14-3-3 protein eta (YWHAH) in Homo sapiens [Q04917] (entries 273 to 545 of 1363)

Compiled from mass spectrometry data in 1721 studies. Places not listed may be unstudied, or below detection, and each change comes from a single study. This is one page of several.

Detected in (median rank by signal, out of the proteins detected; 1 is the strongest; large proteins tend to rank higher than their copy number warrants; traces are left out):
* fibroblasts | rank 480 of 5700 (6 studies, 290 to 1600)
* IGROV1 cells | rank 460 of 5200 (1 study)
* PeTa cells | rank 390 of 3700 (1 study)
* HEL cells | rank 470 of 5500 (1 study)
* BEAS-2B cells | rank 320 of 2500 (3 studies, 290 to 630)
* HUVEC-CS cells | rank 500 of 5900 (1 study)
* SW480 cells | rank 520 of 6500 (9 studies, middle half 490 to 550)
* fibroblasts (Homo sapiens with Murine respirovirus) | rank 550 of 7300 (1 study)
* CaOV3 cells | rank 460 of 5000 (1 study)
* premotor cortex | rank 390 of 3700 (1 study)
* LUHMES cells | rank 440 of 4700 (2 studies, 320 to 570)
* meibomian gland carcinoma cells | rank 400 of 3800 (1 study)
* adrenal medulla | rank 320 of 2400 (1 study)
* NCI-H2030 cells | rank 490 of 5600 (2 studies, 400 to 570)
* CD34+ hematopoietic stem/progenitor cells | rank 540 of 7000 (1 study)
* SK-MEL-28 cells | rank 540 of 7000 (2 studies, 420 to 670)
* SGBS preadipocytes | rank 330 of 2600 (1 study)
* DLD-1 cells | rank 430 of 4200 (8 studies, middle half 400 to 460)
* 786-O cells | rank 290 of 1900 (2 studies, 280 to 300)
* GP2d cells | rank 520 of 6200 (1 study)
* KBM-7 cells | rank 570 of 7500 (1 study)
* pancreatic cancer cells | rank 520 of 6300 (3 studies, 450 to 1700)
* peripheral blood leukemia cells | rank 500 of 5600 (3 studies, 330 to 590)
* H1299 cells | rank 570 of 7300 (3 studies, 390 to 830)
* LOUCY cells | rank 400 of 3600 (1 study)
* myoblasts | rank 340 of 2700 (2 studies, 280 to 410)
* AGS cells | rank 480 of 5300 (3 studies, 450 to 570)
* medulloblastoma | rank 580 of 7700 (2 studies, 400 to 770)
* melanoma tumor | rank 350 of 2700 (1 study)
* dermal fibroblasts | rank 490 of 5300 (10 studies, middle half 450 to 530)
* A673 cells | rank 520 of 5900 (2 studies, 280 to 750)
* HAP1 cells | rank 560 of 7000 (12 studies, middle half 390 to 830)
* A2780 cells | rank 520 of 6100 (4 studies, 480 to 720)
* glioblastoma tumor | rank 380 of 3100 (1 study)
* A549 cells (Homo sapiens with Influenza B virus) | rank 490 of 5300 (1 study)
* femoral artery | rank 410 of 3600 (1 study)
* K562 cells | rank 520 of 5900 (24 studies, middle half 390 to 730)
* entorhinal cortex | rank 470 of 4800 (1 study)
* myocardium | rank 360 of 2800 (1 study)
* AsPC-1 cells | rank 430 of 4000 (3 studies, 400 to 570)
* bronchial epithelial cells | rank 410 of 3700 (3 studies, 300 to 1100)
* TEX cells | rank 560 of 6800 (1 study)
* A431 cells | rank 540 of 6200 (4 studies, 230 to 990)
* A549-hACE2 cells (Homo sapiens with Severe acute respiratory syndrome coronavirus 2) | rank 560 of 6700 (1 study)
* SW620 cells | rank 490 of 5000 (6 studies, 58 to 820)
* MV4-11 cells | rank 550 of 6300 (6 studies, 360 to 730)
* synovial fibroblasts | rank 440 of 4100 (2 studies, 410 to 470)
* meningioma | rank 230 of 1100 (3 studies, 78 to 270)
* aortic valve | rank 430 of 3800 (1 study)
* dental pulp stem cells | rank 460 of 4400 (1 study)
* HMC3 cells | rank 620 of 8100 (2 studies, 310 to 940)
* intestine | rank 340 of 2400 (2 studies, 180 to 500)
* CD4+ T cells | rank 500 of 5200 (4 studies, 240 to 1900)
* hepatocyte-like cells | rank 400 of 3300 (1 study)
* BT-20 cells | rank 540 of 6000 (2 studies, 520 to 570)
* colon goblet cells | rank 580 of 6800 (1 study)
* MM.1S cells | rank 530 of 5600 (8 studies, middle half 440 to 580)
* T-ALL cells | rank 490 of 4800 (2 studies, 200 to 780)
* SW48 cells | rank 410 of 3400 (1 study)
* umbilical vein endothelial cells | rank 460 of 4100 (6 studies, 220 to 1000)
* Huh7 xenograft tumor (Homo sapiens with Mus musculus) | rank 470 of 4400 (1 study)
* AML cells | rank 540 of 5800 (4 studies, 360 to 740)
* skin-derived mast cells | rank 460 of 4100 (1 study)
* ML-2 cells | rank 540 of 5800 (1 study)
* cartilage chondrocytes | rank 400 of 3100 (1 study)
* BLM cells | rank 630 of 7700 (1 study)
* foreskin fibroblasts | rank 390 of 3000 (3 studies, 390 to 560)
* Huh1 cells | rank 550 of 5900 (2 studies, 530 to 570)
* HFF-1 cells (Homo sapiens with Monkeypox virus) | rank 400 of 3000 (1 study)
* intestinal organoid monolayers (Homo sapiens with microbial community) | rank 570 of 6300 (1 study)
* myoblasts (Homo sapiens with Zika virus) | rank 410 of 3300 (1 study)
* urothelial cells | rank 630 of 7500 (1 study)
* intestinal epithelial cell monolayers | rank 540 of 5500 (1 study)
* coronary artery endothelial cells | rank 450 of 3900 (4 studies, 120 to 1100)
* pancreatic tumor stroma | rank 320 of 1900 (1 study)
* lung tumor | rank 500 of 4700 (5 studies, 310 to 1300)
* iPS cells | rank 420 of 3400 (5 studies, 210 to 610)
* HCC827 cells | rank 490 of 4500 (2 studies, 440 to 540)
* intrahepatic cholangiocarcinoma cell lines | rank 380 of 2700 (1 study)
* SW1990 cells | rank 610 of 7000 (1 study)
* gingival fibroblasts (Homo sapiens with Human alphaherpesvirus 1) | rank 530 of 5200 (1 study)
* blood neutrophils | rank 430 of 3500 (10 studies, middle half 310 to 520)
* brain microvascular endothelial cells | rank 510 of 4900 (5 studies, 240 to 660)
* bronchoalveolar lavage fluid | rank 320 of 1800 (5 studies, 190 to 1000)
* urothelial cells (Homo sapiens with BK polyomavirus) | rank 640 of 7500 (1 study)
* N/TERT keratinocytes | rank 500 of 4700 (1 study)
* mitral valve | rank 400 of 3000 (1 study)
* T-REx-293 cells | rank 620 of 7100 (2 studies, 440 to 800)
* aortic smooth muscle cells | rank 540 of 5300 (1 study)
* SK-N-SH cells (Homo sapiens with Japanese encephalitis virus) | rank 420 of 3200 (1 study)
* HUVEC | rank 580 of 6000 (7 studies, 290 to 1500)
* A549-hACE2 cells | rank 610 of 6700 (1 study)
* lung | rank 420 of 3200 (10 studies, middle half 380 to 470)
* head and neck squamous cell carcinoma tumor | rank 710 of 9200 (1 study)
* WI-38 cells | rank 370 of 2500 (1 study)
* bone marrow | rank 460 of 3800 (2 studies, 430 to 490)
* iPSC-derived astrocytes (Homo sapiens with JC polyomavirus) | rank 650 of 7600 (1 study)
* monocyte-derived macrophages | rank 490 of 4300 (9 studies, middle half 360 to 1100)
* OV81.2 cells | rank 640 of 7200 (1 study)
* SK-N-BE(2)-C cells | rank 520 of 4700 (1 study)
* MOLT-16 cells | rank 440 of 3400 (1 study)
* sonicate fluid | rank 330 of 1900 (2 studies, 230 to 420)
* Jurkat cells | rank 570 of 5600 (19 studies, middle half 380 to 640)
* KARPAS-45 cells | rank 440 of 3400 (1 study)
* OCI-AML3 cells | rank 500 of 4300 (3 studies, 400 to 640)
* SK-N-BE(2) cells (Homo sapiens with Human alphaherpesvirus 3) | rank 570 of 5600 (1 study)
* adipose tissue mast cells | rank 410 of 3000 (1 study)
* exocrine pancreas | rank 580 of 5800 (2 studies, 300 to 860)
* pelvis | rank 560 of 5400 (1 study)
* ovarian clear cell carcinoma cells | rank 600 of 6100 (1 study)
* OKF6/TERT1 cells | rank 490 of 4100 (1 study)
* ileum | rank 460 of 3500 (1 study)
* OE33 cells | rank 520 of 4600 (2 studies, 140 to 900)
* HEK293T cells | rank 550 of 5100 (48 studies, middle half 380 to 870)
* H4 neuroglioma cells | rank 450 of 3500 (1 study)
* A375R cells | rank 580 of 5600 (1 study)
* Expi293F cells | rank 450 of 3400 (1 study)
* GAMG cells | rank 650 of 7000 (2 studies, 530 to 760)
* DU145 cells | rank 610 of 6200 (2 studies, 520 to 700)
* WM239A cells | rank 660 of 7200 (1 study)
* SIG-M5 cells | rank 600 of 5800 (1 study)
* exocrine pancreas parenchyma | rank 390 of 2500 (1 study)
* AC16 cells (Homo sapiens with Severe acute respiratory syndrome coronavirus 2) | rank 520 of 4400 (1 study)
* lung microvascular endothelial cells | rank 530 of 4600 (1 study)
* CFPAC-1 cells | rank 370 of 2200 (2 studies, 300 to 430)
* pancreatic duct-like organoids | rank 560 of 5200 (2 studies, 560 to 570)
* colorectal tumor | rank 500 of 4000 (5 studies, 460 to 1200)
* SK-N-SH cells | rank 450 of 3300 (1 study)
* SW480 and SW620 cells | rank 480 of 3700 (1 study)
* SU-DIPGXIII cells | rank 400 of 2600 (1 study)
* peripheral blood AML blasts | rank 590 of 5500 (1 study)
* OPM-2 cells | rank 720 of 8100 (1 study)
* Huh7 cells | rank 660 of 6900 (13 studies, middle half 470 to 900)
* H1944 cells | rank 410 of 2700 (1 study)
* ACHN cells | rank 470 of 3400 (1 study)
* glomerulus | rank 320 of 1600 (6 studies, 100 to 600)
* WaGa cells (Homo sapiens with Merkel cell polyomavirus) | rank 520 of 4200 (1 study)
* stem cell-derived cardiomyocyte aggregates | rank 510 of 4000 (1 study)
* lentoid bodies | rank 750 of 8700 (1 study)
* astrocytes | rank 510 of 4000 (3 studies, 490 to 1000)
* circulating osteoprogenitor cells | rank 430 of 2900 (1 study)
* SK-N-SH cells (Homo sapiens with West Nile virus) | rank 460 of 3200 (1 study)
* NCI-H1650 cells | rank 470 of 3300 (1 study)
* HEK293 cells | rank 590 of 5300 (54 studies, middle half 440 to 750)
* platelet-rich fibrin | rank 110 of 180 (1 study)
* JSQ-3 cells | rank 460 of 3300 (1 study)
* THP-1 cells (Homo sapiens with Semliki Forest virus) | rank 570 of 4900 (1 study)
* gingival crevicular fluid (Homo sapiens with microbial community) | rank 400 of 2500 (1 study)
* 293T cells (Homo sapiens with Severe acute respiratory syndrome coronavirus 2) | rank 700 of 7600 (1 study)
* SET-2 cells | rank 620 of 5900 (1 study)
* QBI-293 cells | rank 680 of 7000 (1 study)
* ALL-SIL cells | rank 470 of 3300 (1 study)
* iPSC-derived macrophages | rank 550 of 4500 (4 studies, 370 to 1500)
* transplanted colon organoids | rank 560 of 4700 (1 study)
* ovary | rank 490 of 3600 (2 studies, 130 to 850)
* EGI-1 cells | rank 620 of 5800 (1 study)
* dermal interstitial fluid | rank 290 of 1300 (1 study)
* MKL-1 cells (Homo sapiens with Merkel cell polyomavirus) | rank 510 of 3900 (1 study)
* Calu-3 cells | rank 710 of 7400 (2 studies, 300 to 1100)
* MEL202 R625G-DEG cells | rank 730 of 7900 (1 study)
* Kasumi-1 cells | rank 550 of 4500 (3 studies, 270 to 850)
* skin mast cells | rank 450 of 2900 (1 study)
* gastric cancer cell lines | rank 720 of 7500 (1 study)
* 1321N1 cells | rank 860 of 11000 (1 study)
* MCF7 cells | rank 540 of 4200 (37 studies, middle half 380 to 870)
* SD-1 cells | rank 630 of 5700 (1 study)
* NCI-H1568 cells | rank 700 of 7200 (1 study)
* SUM159PT cells | rank 620 of 5600 (5 studies, 260 to 2000)
* ARPE-19 cells | rank 680 of 6600 (2 studies, 610 to 750)
* urinary bladder | rank 460 of 3100 (2 studies, 280 to 640)
* IMR-32 cells | rank 470 of 3200 (1 study)
* jejunal enterocytes | rank 660 of 6200 (1 study)
* HFF-1 cells (Homo sapiens with Human betaherpesvirus 5) | rank 600 of 5100 (1 study)
* CD34+ bone marrow cells | rank 540 of 4100 (1 study)
* thymus | rank 470 of 3100 (1 study)
* CCRF-CEM cells | rank 510 of 3600 (1 study)
* U1 cells (Homo sapiens with Human immunodeficiency virus 1) | rank 680 of 6400 (1 study)
* SUP-T1 cells | rank 440 of 2700 (2 studies, 380 to 510)
* colon mucosa | rank 520 of 3700 (4 studies, 490 to 540)
* KM12 cells | rank 630 of 5500 (2 studies, 510 to 760)
* lymph node perfusate | rank 330 of 1500 (1 study)
* HFE cells | rank 350 of 1700 (1 study)
* HL-60 cells | rank 580 of 4600 (6 studies, 220 to 940)
* rectal cancer | rank 540 of 4000 (1 study)
* ovarian carcinoma | rank 570 of 4400 (1 study)
* differentiated neurons | rank 490 of 3200 (1 study)
* MIA PaCa-2 cells | rank 620 of 5100 (13 studies, middle half 510 to 840)
* cardiac endothelial cells | rank 800 of 8400 (1 study)
* fibroblasts (Homo sapiens with human cytomegalovirus) | rank 700 of 6600 (1 study)
* PL-21 cells | rank 660 of 5700 (1 study)
* bone marrow stromal cells | rank 460 of 2800 (2 studies, 150 to 780)
* SK-OV-3 cells | rank 540 of 3900 (5 studies, 370 to 1100)
* MFM223 and MDA-MB-231 cells | rank 720 of 6900 (1 study)
* endothelial cells | rank 570 of 4300 (1 study)
* jejunal mucosa | rank 700 of 6400 (1 study)
* medulloblastoma tumor | rank 800 of 8300 (1 study)
* nasal epithelium ALI culture | rank 580 of 4300 (1 study)
* naive pluripotent stem cells | rank 580 of 4300 (1 study)
* H441 cells | rank 760 of 7600 (3 studies, 510 to 910)
* SK-HEP-1 cells | rank 530 of 3600 (1 study)
* MCF7 and T47D cells | rank 760 of 7400 (1 study)
* skin organoid epidermis | rank 740 of 7100 (1 study)
* BT-474 cells | rank 670 of 5800 (4 studies, 480 to 2600)
* aortic endothelial cells | rank 690 of 6100 (2 studies, 470 to 920)
* maternal-fetal contact region | rank 310 of 1200 (1 study)
* MDA-MB-231 cells | rank 570 of 4100 (40 studies, middle half 440 to 730)
* MOLT-4 cells | rank 660 of 5600 (2 studies, 640 to 690)
* SiHa cells (Homo sapiens with Human papillomavirus type 16) | rank 560 of 3900 (1 study)
* MelJuSo cells | rank 630 of 5000 (2 studies, 450 to 820)
* HT-1080 cells | rank 630 of 5000 (5 studies, 460 to 1300)
* articular chondrocytes | rank 560 of 4000 (2 studies, 230 to 900)
* U-87 MG cells | rank 640 of 5200 (4 studies, 510 to 1100)
* WPMY-1 cells | rank 500 of 3100 (1 study)
* 1BR3-hTERT cells | rank 770 of 7400 (1 study)
* upper respiratory tract swabs (Homo sapiens with Severe acute respiratory syndrome coronavirus 2) | rank 310 of 1200 (1 study)
* osteosarcoma cells | rank 760 of 7100 (1 study)
* trophoblast stem cells | rank 650 of 5200 (2 studies, 440 to 860)
* cultured cancer cells | rank 820 of 8300 (1 study)
* HepAD38 cells | rank 600 of 4400 (1 study)
* HPAF-II cells | rank 470 of 2700 (3 studies, 140 to 610)
* U2OS cells | rank 630 of 4800 (20 studies, middle half 530 to 750)
* PEER cells | rank 530 of 3400 (1 study)
* induced hepatocytes | rank 700 of 5900 (1 study)
* jejunal enteroids | rank 750 of 6700 (1 study)
* OCI-AML5 cells | rank 700 of 5900 (1 study)
* pancreatic islets | rank 620 of 4700 (3 studies, 570 to 1200)
* pancreatic stroma | rank 410 of 2000 (1 study)
* A549 cells | rank 720 of 6200 (32 studies, middle half 530 to 810)
* H460 cells | rank 630 of 4800 (2 studies, 510 to 750)
* colon submucosa/wall | rank 500 of 3000 (1 study)
* SeAx cells | rank 540 of 3500 (1 study)
* RPE1 cells | rank 510 of 3000 (5 studies, 190 to 800)
* iPSC-derived cardiomyocytes | rank 630 of 4600 (8 studies, middle half 430 to 950)
* oocytes | rank 400 of 1900 (1 study)
* Caki-1 cells | rank 440 of 2200 (3 studies, 270 to 560)
* iPSC-derived podocytes | rank 540 of 3400 (1 study)
* mature scar | rank 350 of 1400 (1 study)
* HBEC3-KT cells | rank 630 of 4600 (1 study)
* Hep3B2.1-7 cells | rank 760 of 6600 (1 study)
* SNU-C5 cells | rank 830 of 8000 (1 study)
* organotypic epidermis | rank 760 of 6700 (1 study)
* cardiac fibroblasts | rank 530 of 3200 (2 studies)
* PLB-985 cells | rank 720 of 5900 (1 study)
* Huh-7 Lunet cells | rank 490 of 2700 (1 study)
* A431/CCKBR cells | rank 560 of 3500 (1 study)
* SNU-C5 cells (Homo sapiens with Escherichia coli) | rank 900 of 9100 (1 study)
* RD cells | rank 820 of 7700 (2 studies, 540 to 1100)
* A549-ACE2 cells (Homo sapiens with Severe acute respiratory syndrome coronavirus 2) | rank 710 of 5700 (3 studies, 240 to 930)
* T2 cells | rank 640 of 4700 (1 study)
* colon | rank 620 of 4300 (9 studies, middle half 500 to 660)
* SCC61 cells | rank 540 of 3300 (1 study)
* A549-ACE2 cells | rank 710 of 5700 (3 studies, 260 to 830)
* EBC-1 cells | rank 670 of 5000 (2 studies, 420 to 910)
* LP-1 cells | rank 850 of 8100 (1 study)
* nasal epithelium ALI culture (Homo sapiens with Severe acute respiratory syndrome coronavirus 2) | rank 620 of 4300 (1 study)
* appendix | rank 430 of 2000 (1 study)
* C-28/I2 cells | rank 590 of 3800 (1 study)
* THP-1 cells | rank 640 of 4400 (19 studies, middle half 460 to 790)
* left atrium | rank 700 of 5300 (1 study)
* limbal epithelial stem cells | rank 620 of 4100 (1 study)
* Hs68 cells | rank 330 of 1200 (1 study)
* MEG-01 cells | rank 830 of 7300 (2 studies, 760 to 900)
* LGG275 astrocytoma cells | rank 710 of 5300 (1 study)
* carotid atherosclerotic plaque | rank 530 of 3000 (2 studies, 440 to 630)
* ABC-1 cells | rank 560 of 3300 (1 study)
* patient-derived tumoroids | rank 790 of 6600 (1 study)
* brain parenchyma | rank 230 of 570 (1 study)
* HPDE cells | rank 490 of 2500 (1 study)
* NIH:OVCAR-3 cells | rank 680 of 4900 (1 study)
* Capan-2 cells | rank 480 of 2400 (3 studies, 440 to 690)
* enteroids | rank 780 of 6300 (1 study)
* HCC1937 cells | rank 620 of 4100 (1 study)
* MOLM-13 cells | rank 690 of 4800 (4 studies, 520 to 760)